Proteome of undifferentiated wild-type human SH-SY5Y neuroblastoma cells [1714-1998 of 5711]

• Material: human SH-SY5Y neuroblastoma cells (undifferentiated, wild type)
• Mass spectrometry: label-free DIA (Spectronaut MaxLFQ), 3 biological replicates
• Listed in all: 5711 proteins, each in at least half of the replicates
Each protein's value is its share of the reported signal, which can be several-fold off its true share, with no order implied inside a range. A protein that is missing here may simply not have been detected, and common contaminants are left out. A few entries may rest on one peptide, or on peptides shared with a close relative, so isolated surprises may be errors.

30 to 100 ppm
{"gene": "AAK1", "protein": "Isoform of Q2M2I8, AP2-associated protein kinase 1"}
{"gene": "AARS2", "protein": "Alanine--tRNA ligase, mitochondrial"}
{"gene": "AASDHPPT", "protein": "L-aminoadipate-semialdehyde dehydrogenase-phosphopantetheinyl transferase"}
{"gene": "ABHD10", "protein": "Palmitoyl-protein thioesterase ABHD10, mitochondrial"}
{"gene": "ACOT9", "protein": "Acyl-coenzyme A thioesterase 9, mitochondrial"}
{"gene": "ACOX1", "protein": "Peroxisomal acyl-coenzyme A oxidase 1"}
{"gene": "ACSL3", "protein": "Fatty acid CoA ligase Acsl3"}
{"gene": "ADD3", "protein": "Gamma-adducin"}
{"gene": "ADK", "protein": "Adenosine kinase"}
{"gene": "ADPRS", "protein": "ADP-ribosylhydrolase ARH3"}
{"gene": "AGL", "protein": "Glycogen debranching enzyme"}
{"gene": "AHCYL2", "protein": "Adenosylhomocysteinase 3"}
{"gene": "AIMP2", "protein": "Aminoacyl tRNA synthase complex-interacting multifunctional protein 2"}
{"gene": "AK5", "protein": "Adenylate kinase isoenzyme 5"}
{"gene": "AKR7A2", "protein": "Aflatoxin B1 aldehyde reductase member 2"}
{"gene": "ANKRD17", "protein": "Ankyrin repeat domain-containing protein 17"}
{"gene": "APOO", "protein": "MICOS complex subunit MIC26"}
{"gene": "APPL1", "protein": "DCC-interacting protein 13-alpha"}
{"gene": "ARFIP1", "protein": "Arfaptin-1"}
{"gene": "ASAH1", "protein": "Acid ceramidase"}
{"gene": "ASH2L", "protein": "Set1/Ash2 histone methyltransferase complex subunit ASH2"}
{"gene": "ATP6V1C1", "protein": "V-type proton ATPase subunit C 1"}
{"gene": "ATP7A", "protein": "Copper-transporting ATPase 1"}
{"gene": "BAG2", "protein": "BAG family molecular chaperone regulator 2"}
{"gene": "BAZ1A", "protein": "Bromodomain adjacent to zinc finger domain protein 1A"}
{"gene": "BCKDHA", "protein": "2-oxoisovalerate dehydrogenase subunit alpha, mitochondrial"}
{"gene": "BOP1", "protein": "Ribosome biogenesis protein BOP1"}
{"gene": "BRD4", "protein": "Bromodomain-containing protein 4"}
{"gene": "BRIX1", "protein": "Ribosome biogenesis protein BRX1 homolog"}
{"gene": "CAMK2D", "protein": "Isoform of Q13557, Calcium/calmodulin-dependent protein kinase type II subunit delta"}
{"gene": "CAMK4", "protein": "Calcium/calmodulin-dependent protein kinase type IV"}
{"gene": "CASP3", "protein": "Caspase-3"}
{"gene": "CBFB", "protein": "Core-binding factor subunit beta"}
{"gene": "CBX8", "protein": "Chromobox protein homolog 8"}
{"gene": "CCDC6", "protein": "Coiled-coil domain-containing protein 6"}
{"gene": "CDC42BPB", "protein": "Serine/threonine-protein kinase MRCK beta"}
{"gene": "CDK5RAP3", "protein": "CDK5 regulatory subunit-associated protein 3"}
{"gene": "CHORDC1", "protein": "Cysteine and histidine-rich domain-containing protein 1"}
{"gene": "CISD2", "protein": "CDGSH iron-sulfur domain-containing protein 2"}
{"gene": "CLIP2", "protein": "CAP-Gly domain-containing linker protein 2"}
{"gene": "CMBL", "protein": "Carboxymethylenebutenolidase homolog"}
{"gene": "CNOT3", "protein": "CCR4-NOT transcription complex subunit 3"}
{"gene": "COMT", "protein": "Catechol O-methyltransferase"}
{"gene": "COPS8", "protein": "COP9 signalosome complex subunit 8"}
{"gene": "COX17", "protein": "Cytochrome c oxidase copper chaperone"}
{"gene": "CRTAP", "protein": "Cartilage-associated protein"}
{"gene": "CSRP2", "protein": "Cysteine and glycine-rich protein 2"}
{"gene": "CSTF3", "protein": "Cleavage stimulation factor subunit 3"}
{"gene": "CTNNBL1", "protein": "Beta-catenin-like protein 1"}
{"gene": "CTR9", "protein": "RNA polymerase-associated protein CTR9 homolog"}
{"gene": "CUL4A", "protein": "Cullin-4A"}
{"gene": "DBT", "protein": "Lipoamide acyltransferase component of branched-chain alpha-keto acid dehydrogenase complex, mitochondrial"}
{"gene": "DCK", "protein": "Deoxycytidine kinase"}
{"gene": "DCTN3", "protein": "Dynactin subunit 3"}
{"gene": "DDAH1", "protein": "N(G),N(G)-dimethylarginine dimethylaminohydrolase 1"}
{"gene": "DDI2", "protein": "Protein DDI1 homolog 2"}
{"gene": "DDX39A", "protein": "ATP-dependent RNA helicase DDX39A"}
{"gene": "DDX47", "protein": "Probable ATP-dependent RNA helicase DDX47"}
{"gene": "DDX56", "protein": "Probable ATP-dependent RNA helicase DDX56"}
{"gene": "DIDO1", "protein": "Death-inducer obliterator 1"}
{"gene": "DNAAF5", "protein": "Dynein axonemal assembly factor 5"}
{"gene": "DNAJC10", "protein": "DnaJ homolog subfamily C member 10"}
{"gene": "DPM3", "protein": "Dolichol-phosphate mannosyltransferase subunit 3"}
{"gene": "DRAP1", "protein": "Dr1-associated corepressor"}
{"gene": "EBNA1BP2", "protein": "Probable rRNA-processing protein EBP2"}
{"gene": "ECI1", "protein": "Enoyl-CoA delta isomerase 1, mitochondrial"}
{"gene": "ELAC2", "protein": "Zinc phosphodiesterase ELAC protein 2"}
{"gene": "ELMOD2", "protein": "ELMO domain-containing protein 2"}
{"gene": "EPHX1", "protein": "Epoxide hydrolase 1"}
{"gene": "EPM2AIP1", "protein": "EPM2A-interacting protein 1"}
{"gene": "ERC1", "protein": "Isoform of Q8IUD2, ELKS/Rab6-interacting/CAST family member 1"}
{"gene": "ERGIC1", "protein": "Endoplasmic reticulum-Golgi intermediate compartment protein 1"}
{"gene": "ERLIN1", "protein": "Erlin-1"}
{"gene": "EXOC7", "protein": "Exocyst complex component 7"}
{"gene": "EXOSC4", "protein": "Exosome complex component RRP41"}
{"gene": "FAHD1", "protein": "Oxaloacetate tautomerase FAHD1, mitochondrial"}
{"gene": "FECH", "protein": "Ferrochelatase, mitochondrial"}
{"gene": "FIP1L1", "protein": "Pre-mRNA 3'-end-processing factor FIP1"}
{"gene": "FKBP7", "protein": "Peptidyl-prolyl cis-trans isomerase FKBP7"}
{"gene": "FTO", "protein": "Alpha-ketoglutarate-dependent dioxygenase FTO"}
{"gene": "FUNDC2", "protein": "FUN14 domain-containing protein 2"}
{"gene": "FXR2", "protein": "RNA-binding protein FXR2"}
{"gene": "GALK1", "protein": "Galactokinase"}
{"gene": "GAPVD1", "protein": "GTPase-activating protein and VPS9 domain-containing protein 1"}
{"gene": "GFUS", "protein": "GDP-L-fucose synthase"}
{"gene": "GIGYF2", "protein": "GRB10-interacting GYF protein 2"}
{"gene": "GNA13", "protein": "Guanine nucleotide-binding protein subunit alpha-13"}
{"gene": "GOLGB1", "protein": "Golgin subfamily B member 1"}
{"gene": "GOLIM4", "protein": "Golgi integral membrane protein 4"}
{"gene": "GRHPR", "protein": "Glyoxylate reductase/hydroxypyruvate reductase"}
{"gene": "GRPEL1", "protein": "GrpE protein homolog 1, mitochondrial"}
{"gene": "GSDME", "protein": "Gasdermin-E"}
{"gene": "GSTM2", "protein": "Glutathione S-transferase Mu 2"}
{"gene": "GTF2F1", "protein": "General transcription factor IIF subunit 1"}
{"gene": "GTF3C1", "protein": "General transcription factor 3C polypeptide 1"}
{"gene": "GTF3C4", "protein": "General transcription factor 3C polypeptide 4"}
{"gene": "H2AC21", "protein": "Histone H2A type 2-B"}
{"gene": "HARS2", "protein": "Histidine--tRNA ligase, mitochondrial"}
{"gene": "HDHD5", "protein": "Haloacid dehalogenase-like hydrolase domain-containing 5"}
{"gene": "HEXA", "protein": "Beta-hexosaminidase subunit alpha"}
{"gene": "HIBCH", "protein": "3-hydroxyisobutyryl-CoA hydrolase, mitochondrial"}
{"gene": "HMBS", "protein": "Porphobilinogen deaminase"}
{"gene": "HMGN3", "protein": "Isoform of Q15651, High mobility group nucleosome-binding domain-containing protein 3"}
{"gene": "HNRNPLL", "protein": "Heterogeneous nuclear ribonucleoprotein L-like"}
{"gene": "HSD17B11", "protein": "Estradiol 17-beta-dehydrogenase 11"}
{"gene": "HSPA14", "protein": "Heat shock 70 kDa protein 14"}
{"gene": "IDI1", "protein": "Isopentenyl-diphosphate Delta-isomerase 1"}
{"gene": "IFT25", "protein": "Intraflagellar transport protein 25 homolog"}
{"gene": "INA", "protein": "Alpha-internexin"}
{"gene": "ITGA1", "protein": "Integrin alpha-1"}
{"gene": "LAS1L", "protein": "Ribosomal biogenesis protein LAS1L"}
{"gene": "LGALS3BP", "protein": "Galectin-3-binding protein"}
{"gene": "LIG1", "protein": "DNA ligase 1"}
{"gene": "LIN7C", "protein": "Protein lin-7 homolog C"}
{"gene": "LNPK", "protein": "Endoplasmic reticulum junction formation protein lunapark"}
{"gene": "LRRFIP1", "protein": "Leucine-rich repeat flightless-interacting protein 1"}
{"gene": "LRWD1", "protein": "Leucine-rich repeat and WD repeat-containing protein 1"}
{"gene": "LSAMP", "protein": "Limbic system-associated membrane protein"}
{"gene": "LSS", "protein": "Lanosterol synthase"}
{"gene": "LYPLA1", "protein": "Acyl-protein thioesterase 1"}
{"gene": "MAP2", "protein": "Microtubule-associated protein 2"}
{"gene": "MCRIP1", "protein": "Mapk-regulated corepressor-interacting protein 1"}
{"gene": "MDC1", "protein": "Mediator of DNA damage checkpoint protein 1"}
{"gene": "METTL13", "protein": "eEF1A lysine and N-terminal methyltransferase"}
{"gene": "METTL3", "protein": "N(6)-adenosine-methyltransferase catalytic subunit METTL3"}
{"gene": "MICAL1", "protein": "[F-actin]-monooxygenase MICAL1"}
{"gene": "MRPL15", "protein": "Large ribosomal subunit protein uL15m"}
{"gene": "MRPL19", "protein": "Large ribosomal subunit protein bL19m"}
{"gene": "MRPL22", "protein": "Large ribosomal subunit protein uL22m"}
{"gene": "MRPL24", "protein": "Large ribosomal subunit protein uL24m"}
{"gene": "MRPL38", "protein": "Large ribosomal subunit protein mL38"}
{"gene": "MRPL50", "protein": "Large ribosomal subunit protein mL50"}
{"gene": "MRPL58", "protein": "Large ribosomal subunit protein mL62"}
{"gene": "MRPL9", "protein": "Large ribosomal subunit protein bL9m"}
{"gene": "MRPS2", "protein": "Small ribosomal subunit protein uS2m"}
{"gene": "MRPS7", "protein": "Small ribosomal subunit protein uS7m"}
{"gene": "MRPS9", "protein": "Small ribosomal subunit protein uS9m"}
{"gene": "MTX1", "protein": "Metaxin-1"}
{"gene": "MYCBP", "protein": "c-Myc-binding protein"}
{"gene": "NCOA5", "protein": "Nuclear receptor coactivator 5"}
{"gene": "NDUFA8", "protein": "NADH dehydrogenase [ubiquinone] 1 alpha subcomplex subunit 8"}
{"gene": "NDUFB11", "protein": "NADH dehydrogenase [ubiquinone] 1 beta subcomplex subunit 11, mitochondrial"}
{"gene": "NDUFB3", "protein": "NADH dehydrogenase [ubiquinone] 1 beta subcomplex subunit 3"}
{"gene": "NDUFB8", "protein": "NADH dehydrogenase [ubiquinone] 1 beta subcomplex subunit 8, mitochondrial"}
{"gene": "NDUFC2", "protein": "NADH dehydrogenase [ubiquinone] 1 subunit C2"}
{"gene": "NEFM", "protein": "Neurofilament medium polypeptide"}
{"gene": "NELFCD", "protein": "Negative elongation factor C/D"}
{"gene": "NHP2", "protein": "H/ACA ribonucleoprotein complex subunit 2"}
{"gene": "NIBAN2", "protein": "Protein Niban 2"}
{"gene": "NIF3L1", "protein": "NIF3-like protein 1"}
{"gene": "NIFK", "protein": "MKI67 FHA domain-interacting nucleolar phosphoprotein"}
{"gene": "NIN", "protein": "Ninein"}
{"gene": "NOSIP", "protein": "Nitric oxide synthase-interacting protein"}
{"gene": "NRDC", "protein": "Nardilysin"}
{"gene": "NT5C", "protein": "5'(3')-deoxyribonucleotidase, cytosolic type"}
{"gene": "NTPCR", "protein": "Cancer-related nucleoside-triphosphatase"}
{"gene": "NUCB2", "protein": "Nucleobindin-2"}
{"gene": "NUP54", "protein": "Nucleoporin p54"}
{"gene": "NXF1", "protein": "Nuclear RNA export factor 1"}
{"gene": "OSBP", "protein": "Oxysterol-binding protein 1"}
{"gene": "OSBPL8", "protein": "Oxysterol-binding protein-related protein 8"}
{"gene": "PACS1", "protein": "Phosphofurin acidic cluster sorting protein 1"}
{"gene": "PAIP1", "protein": "Polyadenylate-binding protein-interacting protein 1"}
{"gene": "PAPOLA", "protein": "Poly(A) polymerase alpha"}
{"gene": "PCK2", "protein": "Phosphoenolpyruvate carboxykinase [GTP], mitochondrial"}
{"gene": "PDE12", "protein": "2',5'-phosphodiesterase 12"}
{"gene": "PDLIM1", "protein": "PDZ and LIM domain protein 1"}
{"gene": "PEF1", "protein": "Peflin"}
{"gene": "PFDN4", "protein": "Prefoldin subunit 4"}
{"gene": "PGK2", "protein": "Phosphoglycerate kinase 2"}
{"gene": "PHF6", "protein": "PHD finger protein 6"}
{"gene": "PIP5K1B", "protein": "Phosphatidylinositol 4-phosphate 5-kinase type-1 beta"}
{"gene": "PITPNA", "protein": "Phosphatidylinositol transfer protein alpha isoform"}
{"gene": "PLCB3", "protein": "1-phosphatidylinositol 4,5-bisphosphate phosphodiesterase beta-3"}
{"gene": "PLP2", "protein": "Proteolipid protein 2"}
{"gene": "POGLUT3", "protein": "Protein O-glucosyltransferase 3"}
{"gene": "POLD1", "protein": "DNA polymerase delta catalytic subunit"}
{"gene": "POLDIP2", "protein": "Polymerase delta-interacting protein 2"}
{"gene": "POLDIP3", "protein": "Polymerase delta-interacting protein 3"}
{"gene": "POLR1A", "protein": "DNA-directed RNA polymerase I subunit RPA1"}
{"gene": "PPIL3", "protein": "Peptidyl-prolyl cis-trans isomerase-like 3"}
{"gene": "PPP1R12A", "protein": "Protein phosphatase 1 regulatory subunit 12A"}
{"gene": "PPP1R9B", "protein": "Neurabin-2"}
{"gene": "PPP2R5D", "protein": "Serine/threonine-protein phosphatase 2A 56 kDa regulatory subunit delta isoform"}
{"gene": "PRAF2", "protein": "PRA1 family protein 2"}
{"gene": "PRKACB", "protein": "cAMP-dependent protein kinase catalytic subunit beta"}
{"gene": "PRKCA", "protein": "Protein kinase C alpha type"}
{"gene": "PRPS2", "protein": "Ribose-phosphate pyrophosphokinase 2"}
{"gene": "PRPSAP1", "protein": "Phosphoribosyl pyrophosphate synthase-associated protein 1"}
{"gene": "PSAP", "protein": "Prosaposin"}
{"gene": "PSMB2", "protein": "Proteasome subunit beta type-2"}
{"gene": "PSMB3", "protein": "Proteasome subunit beta type-3"}
{"gene": "PSPH", "protein": "Phosphoserine phosphatase"}
{"gene": "PTGES2", "protein": "Prostaglandin E synthase 2"}
{"gene": "PTPN23", "protein": "Tyrosine-protein phosphatase non-receptor type 23"}
{"gene": "PTRH2", "protein": "Peptidyl-tRNA hydrolase 2, mitochondrial"}
{"gene": "PTRHD1", "protein": "Putative peptidyl-tRNA hydrolase PTRHD1"}
{"gene": "PUM3", "protein": "Pumilio homolog 3"}
{"gene": "PUS1", "protein": "Pseudouridylate synthase 1 homolog"}
{"gene": "RAB32", "protein": "Ras-related protein Rab-32"}
{"gene": "RAB35", "protein": "Ras-related protein Rab-35"}
{"gene": "RAB3GAP1", "protein": "Rab3 GTPase-activating protein catalytic subunit"}
{"gene": "RAB5A", "protein": "Ras-related protein Rab-5A"}
{"gene": "RABL6", "protein": "Rab-like protein 6"}
{"gene": "RAC1", "protein": "Ras-related C3 botulinum toxin substrate 1"}
{"gene": "RAE1", "protein": "mRNA export factor RAE1"}
{"gene": "RALA", "protein": "Ras-related protein Ral-A"}
{"gene": "RAVER1", "protein": "Ribonucleoprotein PTB-binding 1"}
{"gene": "REEP5", "protein": "Receptor expression-enhancing protein 5"}
{"gene": "RER1", "protein": "Protein RER1"}
{"gene": "RFC5", "protein": "Replication factor C subunit 5"}
{"gene": "RHOG", "protein": "Rho-related GTP-binding protein RhoG"}
{"gene": "RNASEH2A", "protein": "Ribonuclease H2 subunit A"}
{"gene": "RPAP3", "protein": "RNA polymerase II-associated protein 3"}
{"gene": "RPRD2", "protein": "Regulation of nuclear pre-mRNA domain-containing protein 2"}
{"gene": "RPS10P5", "protein": "Putative ribosomal protein eS10-like"}
{"gene": "RPS6KA3", "protein": "Ribosomal protein S6 kinase alpha-3"}
{"gene": "RRP9", "protein": "U3 small nucleolar RNA-interacting protein 2"}
{"gene": "RRS1", "protein": "Ribosome biogenesis regulatory protein homolog"}
{"gene": "RSU1", "protein": "Ras suppressor protein 1"}
{"gene": "SACM1L", "protein": "Phosphatidylinositol-3-phosphatase SAC1"}
{"gene": "SAFB2", "protein": "Scaffold attachment factor B2"}
{"gene": "SAP30BP", "protein": "SAP30-binding protein"}
{"gene": "SCFD1", "protein": "Sec1 family domain-containing protein 1"}
{"gene": "SDCBP", "protein": "Syntenin-1"}
{"gene": "SEC13", "protein": "Protein SEC13 homolog"}
{"gene": "SEPTIN10", "protein": "Septin-10"}
{"gene": "SGPL1", "protein": "Sphingosine-1-phosphate lyase 1"}
{"gene": "SH3GLB1", "protein": "Endophilin-B1"}
{"gene": "SKIC2", "protein": "Superkiller complex protein 2"}
{"gene": "SLTM", "protein": "SAFB-like transcription modulator"}
{"gene": "SMARCD2", "protein": "SWI/SNF-related matrix-associated actin-dependent regulator of chromatin subfamily D member 2"}
{"gene": "SMPD4", "protein": "Isoform of Q9NXE4, Sphingomyelin phosphodiesterase 4"}
{"gene": "SNX12", "protein": "Sorting nexin-12"}
{"gene": "SNX5", "protein": "Sorting nexin-5"}
{"gene": "SNX9", "protein": "Isoform of Q9Y5X1, Sorting nexin"}
{"gene": "SPCS1", "protein": "Isoform of Q9Y6A9, Signal peptidase complex subunit 1"}
{"gene": "SPCS2", "protein": "Signal peptidase complex subunit 2"}
{"gene": "SPIN1", "protein": "Spindlin-1"}
{"gene": "SPTLC1", "protein": "Serine palmitoyltransferase 1"}
{"gene": "SRPK2", "protein": "SRSF protein kinase 2"}
{"gene": "SRSF5", "protein": "Serine/arginine-rich splicing factor 5"}
{"gene": "SSR3", "protein": "Translocon-associated protein subunit gamma"}
{"gene": "STAM", "protein": "Signal transducing adapter molecule 1"}
{"gene": "STMN2", "protein": "Stathmin-2"}
{"gene": "TAF15", "protein": "TATA-binding protein-associated factor 2N"}
{"gene": "TARS2", "protein": "Threonine--tRNA ligase, mitochondrial"}
{"gene": "TBL1XR1", "protein": "F-box-like/WD repeat-containing protein TBL1XR1"}
{"gene": "TERF2IP", "protein": "Telomeric repeat-binding factor 2-interacting protein 1"}
{"gene": "THOC1", "protein": "THO complex subunit 1"}
{"gene": "THOC3", "protein": "THO complex subunit 3"}
{"gene": "THY1", "protein": "Thy-1 membrane glycoprotein"}
{"gene": "THYN1", "protein": "Thymocyte nuclear protein 1"}
{"gene": "TIMM50", "protein": "Mitochondrial import inner membrane translocase subunit TIM50"}
{"gene": "TKFC", "protein": "Triokinase/FMN cyclase"}
{"gene": "TLE3", "protein": "Transducin-like enhancer protein 3"}
{"gene": "TMEM109", "protein": "Voltage-gated monoatomic cation channel TMEM109"}
{"gene": "TMT1A", "protein": "Thiol S-methyltransferase TMT1A"}
{"gene": "TNPO2", "protein": "Transportin-2"}
{"gene": "TRIOBP", "protein": "TRIO and F-actin-binding protein"}
{"gene": "TRIR", "protein": "Telomerase RNA component interacting RNase"}
{"gene": "TRNT1", "protein": "CCA tRNA nucleotidyltransferase 1, mitochondrial"}
{"gene": "TRRAP", "protein": "Isoform of Q9Y4A5, Transformation/transcription domain-associated protein"}
{"gene": "TSNAX", "protein": "Translin-associated protein X"}
{"gene": "TUBB4A", "protein": "Tubulin beta-4A chain"}
{"gene": "TUBGCP2", "protein": "Gamma-tubulin complex component 2"}
{"gene": "TUBGCP3", "protein": "Gamma-tubulin complex component 3"}
{"gene": "TWF1", "protein": "Twinfilin-1"}
{"gene": "TXLNA", "protein": "Alpha-taxilin"}
{"gene": "UBE2D2", "protein": "Ubiquitin-conjugating enzyme E2 D2"}
{"gene": "UBFD1", "protein": "Ubiquitin domain-containing protein UBFD1"}
{"gene": "UBQLN4", "protein": "Ubiquilin-4"}
{"gene": "UCK2", "protein": "Uridine-cytidine kinase 2"}
{"gene": "USP11", "protein": "Ubiquitin carboxyl-terminal hydrolase 11"}
{"gene": "USP9X", "protein": "Ubiquitin carboxyl-terminal hydrolase 9X"}
{"gene": "USP9Y", "protein": "Ubiquitin carboxyl-terminal hydrolase 9Y"}
{"gene": "UTP20", "protein": "Small subunit processome component 20 homolog"}
{"gene": "VPS25", "protein": "Vacuolar protein-sorting-associated protein 25"}
{"gene": "VPS28", "protein": "Vacuolar protein sorting-associated protein 28 homolog"}
{"gene": "VPS45", "protein": "Vacuolar protein sorting-associated protein 45"}
{"gene": "WDR43", "protein": "WD repeat-containing protein 43"}
{"gene": "YTHDF3", "protein": "YTH domain-containing family protein 3"}
{"gene": "ZC3HAV1L", "protein": "Zinc finger CCCH-type antiviral protein 1-like"}
{"gene": "ZNF512", "protein": "Zinc finger protein 512"}
{"gene": "ZW10", "protein": "Centromere/kinetochore protein zw10 homolog"}